# Caenorhabditis elegans lbp-8 Fatty acid-binding protein homolog 8

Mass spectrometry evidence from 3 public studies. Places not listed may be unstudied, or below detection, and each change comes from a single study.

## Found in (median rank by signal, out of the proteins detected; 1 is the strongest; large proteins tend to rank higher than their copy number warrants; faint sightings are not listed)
• whole animal | no. 2100 of 4300 (1 study)
• young adult | no. 2300 of 4900 (1 study)

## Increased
• intestine dissected from single adult Caenorhabditis elegans; glo-1(zu391) mutant vs wild type: quantified only in glo-1 mutant (n=6)